Title: Oryctolagus cuniculus ALDH4A1 (Multifunctional fusion protein)

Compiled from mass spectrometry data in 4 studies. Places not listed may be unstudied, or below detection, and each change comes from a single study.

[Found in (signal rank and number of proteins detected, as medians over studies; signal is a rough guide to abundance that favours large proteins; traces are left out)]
liver: no. 53 of 800 (3 studies, 52 to 200)
heart left ventricle: no. 160 of 4300 (1 study)
liver (Oryctolagus cuniculus with Rabbit haemorrhagic disease virus): no. 180 of 1200 (1 study)